## WDR47 – Uncharacterized protein, Gallus gallus

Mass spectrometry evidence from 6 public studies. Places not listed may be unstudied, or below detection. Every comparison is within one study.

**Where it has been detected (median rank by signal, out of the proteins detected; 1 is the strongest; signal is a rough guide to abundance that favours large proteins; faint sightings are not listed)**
brain | no. 1100 of 6300 (1 study)
bursa of Fabricius (Gallus gallus with Reticuloendotheliosis virus) | no. 2000 of 5600 (1 study)
DT40 cells | no. 2500 of 6100 (1 study)
midbrain | no. 3400 of 5800 (1 study)
chondrogenic micromass culture | no. 4000 of 5900 (1 study)

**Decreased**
day 15 vs day 1 of chondrogenic culture, in chondrogenic micromass cultures from chicken embryonic limb bud chondroprogenitor cells: 1.7× (n=3)

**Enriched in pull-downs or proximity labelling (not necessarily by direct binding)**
anti-GFP pull-down of PCM1-GFP vs IgG control pull-down, in pull-downs of centriolar satellites from sucrose gradient fractions of chicken DT40 cells expressing PCM1-GFP: quantified only in anti-GFP PCM1 (n=5)
anti-GFP pull-down of PCM1-GFP vs IgG control pull-down, in CEP152 knockout cells, in pull-downs of centriolar satellites from sucrose gradient fractions of chicken CEP152 knockout DT40 cells expressing PCM1-GFP: quantified only in anti-GFP PCM1 (n=3)

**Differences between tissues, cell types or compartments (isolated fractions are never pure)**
migrasomes (trypsin) vs cell body, in Gallus gallus embryo cells: 1.4× lower (n=2)